# Uncharacterized protein (LOC100793968) in Glycine max

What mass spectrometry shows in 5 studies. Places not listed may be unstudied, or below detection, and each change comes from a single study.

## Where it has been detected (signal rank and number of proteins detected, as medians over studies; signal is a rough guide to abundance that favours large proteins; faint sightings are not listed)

- root — rank 1000 of 5500 (1 study)
- radicle — rank 1100 of 3100 (1 study)
- seed — rank 1600 of 3500 (1 study)
- alternative protein food — rank 2000 of 4300 (1 study)
- leaf — rank 3400 of 7200 (1 study)